H2bc7, Histone H2B type 1-F/J/L in Mus musculus

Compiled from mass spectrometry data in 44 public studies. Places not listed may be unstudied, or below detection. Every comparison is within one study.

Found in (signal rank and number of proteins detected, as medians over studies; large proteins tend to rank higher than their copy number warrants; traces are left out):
* ovary; no. 1 of 7900 (1 study)
* T cells; no. 2 of 4500 (2 studies, 1 to 3)
* cytotoxic T cells; no. 2 of 6800 (2 studies, 2 to 3)
* gonadal white adipocytes; no. 5 of 7600 (1 study)
* mIMCD-3 cells; no. 4 of 4700 (1 study)
* intestinal villus; no. 2 of 1000 (1 study)
* glomeruli; no. 7 of 9700 (1 study)
* Th17 cells; no. 6 of 4600 (2 studies, 1 to 11)
* intestinal crypt (Paneth cell-enriched); no. 3 of 1000 (1 study)
* intestinal smooth muscle; no. 5 of 960 (1 study)
* superior mesenteric artery; no. 13 of 2400 (1 study)
* rod photoreceptors; no. 11 of 1100 (1 study)
* thoracic aorta; no. 42 of 4400 (2 studies, 13 to 72)
* Purkinje cells; no. 34 of 2600 (1 study)
* cone photoreceptors; no. 23 of 1100 (1 study)
* brainstem; no. 42 of 3300 (1 study)
* small mesenteric artery; no. 25 of 1100 (1 study)
* pancreatic cancer organoids; no. 59 of 5100 (1 study)
* humerus; no. 13 of 240 (1 study)
* middle cerebral artery; no. 34 of 1100 (1 study)
* bone marrow inflammatory monocytes; no. 100 of 6700 (1 study)
* cardiac endothelial cells; no. 200 of 2100 (1 study)
* podocytes; no. 390 of 7400 (1 study)
* quadriceps muscle; no. 270 of 3100 (1 study)
* kidney (Mus musculus with Mouse kidney parvovirus); no. 310 of 2100 (1 study)
* amniotic fluid; no. 200 of 530 (1 study)
* cecal contents (microbial community with Mus musculus); no. 610 of 1800 (1 study)
* corpus callosum; no. 1400 of 4500 (1 study)
* spleen B cells; no. 1800 of 5400 (1 study)
* flexor digitorum brevis muscle; no. 1000 of 1700 (1 study)

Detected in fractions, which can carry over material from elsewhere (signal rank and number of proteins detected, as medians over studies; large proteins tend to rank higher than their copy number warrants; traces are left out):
* K7M2 cells, extracellular vesicles; no. 4 of 700 (1 study)
* tail tendon, high salt/SDS extract; no. 8 of 1100 (1 study)
* GT1-7 cells, light organelle pellet; no. 21 of 3500 (1 study)
* embryonic stem cells, acid-extracted histones; no. 11 of 260 (1 study)
* 3T3-J2 fibroblasts, culture medium; no. 25 of 1100 (1 study)
* 67NR cells, extracellular vesicles; no. 22 of 510 (1 study)
* brown adipocytes, mitochondria; no. 58 of 3200 (1 study)
* liver, membranes; no. 73 of 1700 (1 study)
* Melan-A cells, extracellular vesicles; no. 57 of 830 (1 study)
* cytotoxic T cells, extracellular vesicles; no. 86 of 1500 (1 study)
* B16-F10 cells, extracellular vesicles; no. 120 of 1300 (1 study)
* pancreatic ductal adenocarcinoma cells, integrin adhesion complexes; no. 99 of 420 (1 study)
* embryonic stem cells, nucleus; no. 820 of 6700 (1 study)
* macrophages, ribosomes; no. 400 of 1400 (1 study)

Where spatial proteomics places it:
* nucleus; liver

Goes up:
* day 17 vs day 15, in amniotic fluid of mouse fetuses: 16x (n=3)
* LPS (48 h) vs unchallenged, wild type mice, in bronchoalveolar lavage fluid of mice: 12x
* LPS (48 h) vs unchallenged, mannose receptor knockout mice, in bronchoalveolar lavage fluid of mice: 15x

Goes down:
* low-quality vs standard-quality feeder layer, medium at 6 h, in conditioned medium of lethally irradiated mouse 3T3-J2 fibroblast feeder cells: 9.4x (n=3)
* low-quality vs standard-quality feeder layer, medium at 16 h, in conditioned medium of lethally irradiated mouse 3T3-J2 fibroblast feeder cells: 2.2x (n=3)
* activated vs naive, in primary B cells from mouse lymph nodes: 2.5x (n=3)
* LPS and IL-4 (24 h) vs naive, in CD19+ B cells sorted from lymph nodes of adult C57BL/6 mice: 2x (n=3)
* anti-CD40 + IL-4 (40 h) vs naive, in B cells purified from lymph nodes of adult C57BL/6 mice: 2.1x (n=3)
* anti-IgM (40 h) vs naive, in B cells purified from lymph nodes of adult C57BL/6 mice: 1.6x (n=3)
* anti-IgM + anti-CD40 (40 h) vs naive, in B cells purified from lymph nodes of adult C57BL/6 mice: 1.9x (n=3)
* anti-IgM + anti-CD40 + IL-4 (40 h) vs naive, in B cells purified from lymph nodes of adult C57BL/6 mice: 2.5x (n=3)
* anti-IgM + IL-4 (40 h) vs naive, in B cells purified from lymph nodes of adult C57BL/6 mice: 2.8x (n=3)

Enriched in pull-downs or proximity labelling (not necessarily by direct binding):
* B2 SINE 5' fragment RNA pull-down vs biotin-only pull-down, in sciatic nerve axoplasm of mice, pulled down with biotinylated RNA: 2.9x (n=3)

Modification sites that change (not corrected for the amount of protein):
* S39 phosphorylation (P10853): Ybx1 shRNA knockdown vs non-targeting shRNA, in mouse Ba/F3 pro-B cells expressing JAK2 V617F: 1.6x lower (n=4)
* S57 phosphorylation (P10853): Ybx1 shRNA knockdown vs non-targeting shRNA, in mouse Ba/F3 pro-B cells expressing JAK2 V617F: 7.9x lower (n=4)